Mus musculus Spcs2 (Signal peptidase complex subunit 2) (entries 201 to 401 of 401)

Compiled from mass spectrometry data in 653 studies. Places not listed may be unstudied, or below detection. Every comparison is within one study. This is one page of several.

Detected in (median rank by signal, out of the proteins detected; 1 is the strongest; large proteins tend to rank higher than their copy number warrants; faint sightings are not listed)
fibroblasts: #1900 of 6400 (2 studies, 1800 to 2000)
tibialis anterior muscle: #1300 of 3000 (1 study)
Ba/F3 cells: #1700 of 4900 (3 studies, 720 to 1800)
tail tendon: #1200 of 2300 (1 study)
activated splenocytes: #1700 of 5000 (1 study)
subcutaneous adipose tissue: #1900 of 6200 (2 studies, 1400 to 2400)
neuroblastoma tumor: #2200 of 8200 (2 studies, 1100 to 3300)
B16 cells: #1800 of 5600 (1 study)
cancer-associated fibroblasts: #1800 of 5500 (1 study)
heart left ventricle: #1800 of 5000 (3 studies, 920 to 2200)
retinal progenitor cells: #1700 of 4700 (1 study)
forebrain: #2200 of 7600 (1 study)
cecum: #1600 of 4200 (1 study)
spinal cord: #1900 of 5300 (2 studies, 1700 to 2000)
neural retina: #2000 of 6200 (2 studies, 1100 to 2900)
large intestine: #2200 of 7300 (1 study)
Pfa1 embryonic fibroblasts: #1400 of 2800 (1 study)
kidney: #1900 of 5100 (23 studies, middle half 1400 to 2100)
pancreatic cancer cells: #2200 of 7100 (1 study)
embryo: #1900 of 5400 (2 studies, 1600 to 2300)
preCFU-E bone marrow progenitors: #1700 of 4400 (1 study)
metaphase II oocytes: #1100 of 1600 (1 study)
subcutaneous white adipose tissue: #2100 of 6100 (3 studies, 1500 to 2300)
forepaw: #1600 of 3500 (1 study)
Purkinje cells: #1400 of 2600 (1 study)
glomeruli: #2600 of 9700 (1 study)
embryonic stem cells: #1900 of 5000 (23 studies, middle half 1500 to 2300)
liver sinusoidal endothelial cells: #2200 of 6500 (1 study)
kidney tubules: #2100 of 6100 (2 studies, 2000 to 2200)
back skin: #1600 of 3600 (1 study)
head: #2100 of 5800 (1 study)
paw skin: #2300 of 6900 (2 studies, 2000 to 2600)
MPC3 cells: #1400 of 2500 (1 study)
oocytes and preimplantation embryos: #1400 of 2600 (1 study)
cortical neurons (Mus musculus with West Nile virus): #2000 of 4800 (1 study)
muscle: #1700 of 3500 (1 study)
colon epithelial cells: #2000 of 4700 (5 studies, 520 to 2900)
skeletal muscle: #1900 of 4200 (6 studies, 1600 to 1900)
diaphragm: #2300 of 6100 (1 study)
heart: #2000 of 4600 (16 studies, middle half 1800 to 2400)
skin fibroblasts: #2100 of 5400 (1 study)
B16-F10 cells: #2500 of 7400 (1 study)
brown adipose tissue: #2100 of 5300 (7 studies, 1600 to 3300)
hypothalamus: #2300 of 6200 (6 studies, 1400 to 3300)
cardiomyocytes: #2200 of 5800 (2 studies, 1700 to 2800)
gonadal adipose tissue: #2400 of 6400 (1 study)
quadriceps muscle: #1900 of 4200 (2 studies, 1500 to 2400)
NCU10K cells: #1800 of 3600 (1 study)
AML12 cells: #2000 of 4100 (3 studies, 1200 to 2100)
LLC cells: #2300 of 5500 (1 study)
morula: #2100 of 4300 (2 studies, 2000 to 2100)
mini-oocytes: #2500 of 6000 (1 study)
brain: #2400 of 5900 (27 studies, middle half 1800 to 3400)
kidney medullary cells: #2100 of 4200 (1 study)
lung tumor: #2300 of 5000 (2 studies, 1500 to 3100)
gastruloids: #2300 of 5000 (1 study)
hippocampus: #2500 of 5800 (19 studies, middle half 1900 to 2900)
right ventricle: #2300 of 5000 (2 studies, 2100 to 2600)
cerebral cortex: #2700 of 6700 (8 studies, middle half 1500 to 3900)
ML-1 cells: #2800 of 7000 (1 study)
CGR8 cells: #2600 of 6000 (1 study)
sciatic nerve: #2700 of 6400 (5 studies, 1100 to 4400)
tendon: #2000 of 3600 (1 study)
right atrium: #2500 of 5500 (2 studies, 2400 to 2700)
left atrium: #2500 of 5300 (2 studies, 2200 to 2800)
gastrocnemius muscle: #2100 of 3800 (4 studies, 1800 to 2600)
midbrain: #2500 of 5100 (1 study)
saliva: #1800 of 2700 (1 study)
brainstem: #2500 of 5000 (2 studies, 1700 to 3400)
liver endothelial cells: #2300 of 4100 (1 study)
mIMCD-3 cells: #2600 of 5100 (2 studies, 2000 to 3100)
3T3-L1 adipocytes: #2000 of 3000 (1 study)
neocortex: #2700 of 5100 (1 study)
cortical thymic epithelial cells: #2000 of 2900 (1 study)
soleus muscle: #2600 of 4900 (4 studies, 1300 to 3300)
CLU177 cells: #2500 of 4100 (1 study)
left ventricle: #2700 of 4900 (4 studies, 2300 to 3000)
striatum: #3100 of 6100 (6 studies, 2400 to 3600)
full-grown oocytes: #2400 of 3800 (2 studies, 2200 to 2700)
corpus callosum: #2800 of 5100 (2 studies, 2400 to 3300)
inhibitory forebrain neurons: #2500 of 3800 (1 study)
cortex: #3400 of 6700 (1 study)
nucleus accumbens: #3200 of 5400 (1 study)
prefrontal cortex: #3600 of 6200 (3 studies, 1800 to 4400)
kidney glomerulus: #4400 of 8800 (1 study)
thalamus: #4500 of 8800 (1 study)

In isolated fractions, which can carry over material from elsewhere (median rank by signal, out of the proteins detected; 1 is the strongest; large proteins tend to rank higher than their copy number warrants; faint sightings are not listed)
B16-F10 cells, protein aggregates: #53 of 1400 (1 study)
bone marrow, membranes: #200 of 8500 (1 study)
bone marrow-derived dendritic cells, phagosomes: #110 of 2300 (1 study)
lung, extracellular vesicles: #200 of 2600 (1 study)
mesothelial cells, membranes: #430 of 6000 (1 study)
brain, extracellular vesicles: #350 of 3700 (1 study)
J774 macrophages, light membranes: #320 of 3100 (1 study)
spleen, integral membranes: #280 of 2200 (1 study)
adipocytes, extracellular vesicles: #270 of 1800 (1 study)
T-cell blasts, exosomes: #390 of 3100 (1 study)
small intestinal epithelial cells, membranes: #600 of 6400 (1 study)
brain microvessels, microvascular fragments: #920 of 9100 (1 study)
pluripotent stem cells, chromatin: #740 of 5600 (1 study)
placenta, extracellular vesicles: #360 of 1200 (1 study)
intestine, integral membranes: #450 of 1900 (1 study)
GT1-7 cells, light organelle pellet: #640 of 3500 (1 study)
neocortex, polysomes: #490 of 2000 (1 study)
bone marrow-derived macrophages, phagosomes: #510 of 2100 (1 study)
embryonic stem cells, nucleus: #960 of 6700 (1 study)
primary hepatocytes, insoluble fraction: #550 of 2200 (1 study)
liver, membranes: #600 of 2400 (1 study)
tail tendon, soluble fraction: #640 of 2600 (1 study)
T-cell blasts, T-cell immunological synaptosomes: #740 of 3300 (1 study)
GT1-7 cells, mitochondria: #770 of 3400 (1 study)
liver, mitochondria: #640 of 2400 (3 studies, 500 to 740)
lung, integral membranes: #630 of 2200 (1 study)
pancreas, soluble fraction: #870 of 4000 (1 study)
brain, pericentric heterochromatin: #760 of 2800 (1 study)
C2C12 cells, nucleus: #1100 of 5800 (1 study)
C2C12 cells, cytoplasm: #1300 of 6900 (1 study)
brown adipocytes, mitochondria: #900 of 3200 (1 study)
hepatic stellate cells, membranes: #990 of 3900 (1 study)
embryonic fibroblasts, membranes: #1000 of 3700 (1 study)
liver, nuclear extract: #1500 of 6500 (1 study)
lung, nuclear extract: #1600 of 7400 (1 study)
liver, cytoplasm: #1600 of 6600 (1 study)
gonadal white adipocytes, culture medium: #1800 of 6900 (1 study)
hippocampus, synaptosomes: #2200 of 8100 (1 study)
kidney, nuclear extract: #2100 of 7200 (1 study)
cerebral cortex, synaptosomes: #2400 of 8100 (1 study)

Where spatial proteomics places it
endoplasmic reticulum: cortical neurons, primary neurons, kidney, liver
endoplasmic reticulum and golgi apparatus: E14TG2a cells

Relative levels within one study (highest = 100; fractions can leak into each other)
liver 100, kidney 38, brain 30
spleen 100, lung 48, thymus 40, kidney 20
MII oocytes 100, late 1-cell embryo 81, late 2-cell embryo 69, blastocyst 65, down to morula 37
microglia 100, cultured microglia 81, BV-2 cells 41
liver 100, kidney 59, brain 35
stomach 100, spleen 62, bone marrow 54, lung 53, down to heart 14
fractions of neural stem cells: nucleus 100, whole 83, cytosol 15
fractions of 4T1 cells: motile vesicles 100, blebbisomes 92, 2800 g pellet 88, large extracellular vesicles 29, down to small extracellular vesicles 4

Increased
aorta of Ldlr-deficient mice; high-fat diet vs regular chow diet, 6 months: 2.3× (n=4)
primary CD4+ T cells from mice transduced with an empty vector; CD3/CD28 activation for 48 h vs non-stimulated, empty vector: 1.5× (n=4)
EpCAM+ colonic epithelial cells sorted from distal colon of C57BL/6 mice; wild-type C. rodentium-attached cells (6 dpi) vs uninfected: 1.3× (n=3)
mouse embryonic fibroblasts and early iPSC colonies during reprogramming with Yamanaka factors; CYLD-deficient vs wild-type, day 3 of reprogramming: 1.6× (n=3)
mouse embryonic fibroblasts and early iPSC colonies during reprogramming with Yamanaka factors; CYLD-deficient vs wild-type, day 4 of reprogramming: 1.5× (n=3)
mouse embryonic stem cell-derived gastruloids; 96 h vs 0 h: 1.6× (n=3)
mouse embryonic stem cell-derived gastruloids; 72 h vs 0 h: 1.5× (n=3)
mouse embryonic stem cell-derived gastruloids; 120 h vs 0 h: 1.6× (n=3)
neutrophils differentiated from mouse Hoxb8 cells for 4 days vs mouse Hoxb8 cell-derived progenitors, before differentiation; day 4 neutrophils vs day 0 progenitors, control cells: 1.9× (n=3)
kidney of adult mice; unilateral ureteral obstruction vs sham operation: 1.8× (n=5)
mitochondria isolated from liver of adult C3H/HeJ mice; DEN-induced tumor vs saline-treated liver: 1.8× (n=8)
mitochondria isolated from liver of adult C3H/HeJ mice; DEN-induced tumor vs nontumor tissue of DEN-treated mice: 1.8× (n=9)
liver of BALB/c nude mice; SEKI melanoma xenograft cachexia vs tumour-free controls, females: 1.4× (n=2)
lungs of adult mice with doxycycline-inducible Nedd4-2 deletion in lung epithelial cells and littermate controls; Nedd4-2 conditional knockout vs control, both on vehicle food: 1.7× (n=8)
cultured primary mouse mast cells; IL-4 and IL-33 vs untreated: 1.7× (n=4)
cultured primary mouse mast cells; IgE, IL-4 and IL-33 vs untreated: 2.2× (n=4)
matrix vesicles isolated from extracellular matrix of MC3T3-E1 mouse osteoblast cultures; day 21 vs day 7 of osteogenic differentiation: 1.8× (n=3)
oocyte-like cells (mini-oocytes) induced in culture from mouse embryonic stem cells vs fully grown oocytes collected from ovaries of mice; 4F mini-oocytes (day 21) vs in vivo fully grown oocytes: 1.7× (n=3)
islets of Langerhans from young adult mice; beta-cell Atg7 knockout vs littermate control: 1.4× (n=3)
right ventricle of mice; Pkp2 conditional knockout vs control: 1.3× (n=5)

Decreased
primary B cells from mouse lymph nodes; activated vs naive: 2× (n=3)
B cells purified from lymph nodes of adult C57BL/6 mice; anti-IgM + anti-CD40 (40 h) vs naive: 1.9× (n=3)
B cells purified from lymph nodes of adult C57BL/6 mice; anti-IgM + anti-CD40 + IL-4 (40 h) vs naive: 1.7× (n=3)
B cells purified from lymph nodes of adult C57BL/6 mice; anti-IgM + IL-4 (40 h) vs naive: 1.6× (n=3)
brain of C57BL/6J mice; 4 weeks vs 1 week of age: 1.6× (n=9)
CD8+ T cells from wild-type mice; CD3/CD28 stimulation for 48 h vs not stimulated, Foxk1 knockout: 1.6× (n=4)
decellularized extracellular matrix of colon from mice; DSS colitis day 10 vs healthy: 2.3× (n=5)
immortalized mouse embryonic fibroblasts; Clpp knockout plus Lonp1 knockdown vs control: 1.7× (n=3)
mouse E14Tg2a embryonic stem cells; epiblast-like stem cells (72 h) vs 2iL ground state: 1.5× (n=3)
mouse E14Tg2a embryonic stem cells; 2iL to serum/LIF for 1 day vs 2iL: 1.6× (n=3)
mouse E14Tg2a embryonic stem cells; 2iL to serum/LIF for 3 days vs 2iL: 1.6× (n=3)
kidney of C57BL/6J mice; 4 weeks vs 1 week of age: 1.5× (n=10)
whole lenses of postnatal day 30 C57BL/6J mice vs whole lenses of postnatal day 1 C57BL/6J mice; postnatal day 30 vs postnatal day 1, wild type: 1.7× (n=3)
liver of mice; liver-specific Lonp1 knockout vs wild type: 1.9× (n=3)
lungs of adult mice with doxycycline-inducible Nedd4-2 deletion in lung epithelial cells and littermate controls; pirfenidone vs vehicle in Nedd4-2 conditional knockout mice: 1.6× (n=8)
SILAC heavy-labelled mouse MIN6 insulinoma cells; lean-mouse adipocyte EVs (ultracentrifugation) vs vehicle: 1.8× (n=4)
SILAC heavy-labelled mouse MIN6 insulinoma cells; obese-mouse adipocyte EVs (ultracentrifugation) vs vehicle: 1.7× (n=4)
naive CD4+ T cells purified from spleens of mice; 24 h activation with anti-CD3/CD28 vs resting, young mice: 1.6× (n=3)
flow-sorted splenic CD4+ T cells from Plasmodium chabaudi-infected mice at day 6 of infection; activated (CD11a-positive) vs control (CD11a-negative) CD4+ T cells, in wild-type mice: 1.7× (n=3)

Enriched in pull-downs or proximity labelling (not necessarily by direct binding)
Strep-Tactin pull-downs from short-term expanded primary CD4+ T cells of mice; CD5-OST pull-down vs wild-type control pull-down, anti-CD3 and anti-CD4 stimulation for 30 s: 2.4× (n=3)
Strep-Tactin pull-downs from short-term expanded primary CD4+ T cells of mice; CD5-OST pull-down vs wild-type control pull-down, anti-CD3 and anti-CD4 stimulation for 300 s: 2.7× (n=3)
streptavidin pull-downs of biotin-tetrazine clicked proteins from mouse DC2.4 dendritic cells; 10 µM sterculic acid vs vehicle, no LPS: 2.4× (n=3)
streptavidin pull-downs of biotin-tetrazine clicked proteins from mouse DC2.4 dendritic cells; 10 µM sterculic acid vs vehicle, both after 100 ng/mL LPS for 24 h: 2.3× (n=3)
streptavidin pull-downs from mouse MuTuDC dendritic cells expressing TurboID-IRAP; biotin added vs no biotin, after yeast cell uptake: quantified only in with biotin (n=4)
streptavidin pull-downs from mouse N2a cells stably expressing myc-APEX2-CCNF; APEX2-CCNF biotinylation with biotin-phenol vs without biotin-phenol: quantified only in with biotin-phenol (n=3)

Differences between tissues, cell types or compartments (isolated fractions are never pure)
extracellular vesicles from mouse 4T1 breast cancer cells; MoVes vs small EVs: 30× higher (n=3)
extracellular vesicles from mouse 4T1 breast cancer cells; MoVes vs large EVs: 3× higher (n=3)
Mus musculus; brain capillary fraction vs whole brain lysate: 2.8× higher (n=4)
Mus musculus; isolated brain endothelial cells vs full brain tissue: 4× higher (n=4)
Mus musculus; GFP-positive interneurons vs GFP-negative cells, both from sham mice: 1.8× lower (n=6)
laser-capture microdissected regions of mouse small intestine; crypt region (Paneth cell-enriched) vs villi: 3× higher (n=3)
Mus musculus; kidney vs brain: 1.6× higher (n=2)
Mus musculus nuclear extract; kidney vs liver, ZT4: 1.6× lower (n=3)
Mus musculus nuclear extract; kidney vs liver, ZT7: 3.7× lower (n=3)
heart tissue of mice; left atrium vs left ventricle: 3× higher (n=3)
Mus musculus; liver vs brain: 3.3× higher (n=2)
Mus musculus; liver vs brain: 2.8× higher (n=2)
Mus musculus; lung vs kidney: 2.1× higher (n=3)
Mus musculus nuclear extract; lung vs liver, ZT7: 1.7× lower (n=3)
mouse neural stem cells; nucleus vs cytosol: 5.6× higher (n=4)
Mus musculus; pDC vs cDC1: 1.5× higher (n=4)
Mus musculus; pDC vs cDC2: 1.6× higher (n=4)
Mus musculus T-cell blasts; exosomes vs parental cell lysate: 6× higher (n=3)
soleus muscle of mice, dissected into parts; tendon vs muscle-tendon junction: 4.5× higher (n=4)
Mus musculus; thymus vs spleen: 2.8× lower (n=3)